## Chlamydomonas reinhardtii methylmalonate-semialdehyde dehydrogenase (CoA acylating) (CHLRE_16g675650v5)

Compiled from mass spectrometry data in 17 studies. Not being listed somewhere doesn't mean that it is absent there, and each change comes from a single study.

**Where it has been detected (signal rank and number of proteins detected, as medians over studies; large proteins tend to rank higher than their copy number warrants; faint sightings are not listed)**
  cultured cells  #390 of 2400 (14 studies, middle half 270 to 460)

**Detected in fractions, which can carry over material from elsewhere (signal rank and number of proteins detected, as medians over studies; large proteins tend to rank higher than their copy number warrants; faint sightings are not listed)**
  cultured cells, mitochondria  #35 of 600 (1 study)
  cultured cells, thylakoid membranes  #96 of 1300 (1 study)
  thylakoids, BN-PAGE gel region  #93 of 820 (1 study)
  cultured cells, thylakoids  #330 of 2200 (1 study)
  cultured cells, membranes  #450 of 1800 (1 study)

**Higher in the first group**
  Chlamydomonas reinhardtii CC-4349 cells grown photoautotrophically | very low CO2 (24 h) vs high CO2, in wild type | 2.6x (n=6)
  Chlamydomonas reinhardtii CC-4349 cells grown photoautotrophically | very low CO2 (24 h) vs high CO2, in CP12 deletion mutant | 1.8x (n=6)